Mus musculus Ankrd13c Ankyrin repeat domain-containing protein 13C

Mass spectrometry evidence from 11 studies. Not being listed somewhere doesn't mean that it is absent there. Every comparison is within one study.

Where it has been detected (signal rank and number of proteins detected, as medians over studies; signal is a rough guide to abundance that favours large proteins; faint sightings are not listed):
striatum	no. 3300 of 7200 (2 studies, 2100 to 4500)
primary neurons	no. 3800 of 9200 (1 study)
CD8+ T cells	no. 4600 of 7700 (1 study)
kidney	no. 5500 of 8600 (2 studies, 4200 to 6700)
lung	no. 6000 of 9700 (1 study)
hepatoma cells	no. 5700 of 8600 (1 study)
liver	no. 6400 of 11000 (1 study)
brain	no. 6500 of 9900 (1 study)

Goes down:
Ndufs4 knockout vs non-targeting control [allograft tumors of mouse melanoma cells grown in C57BL/6 mice]: 1.4-fold (n=4)

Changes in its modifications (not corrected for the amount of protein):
S48 phosphorylation (Q3UX43): high KCl (56 mM, 5 min) vs low KCl (5.6 mM, 5 min) [cultured hippocampal neurons from mouse embryos (DIV21)]: 1.5-fold higher (n=4)
S48 phosphorylation (Q3UX43): pilocarpine-induced status epilepticus vs mock treatment, both 4 h after, diazepam given to both [hippocampus of adult male C57BL/6N mice]: 1.3-fold lower (n=4)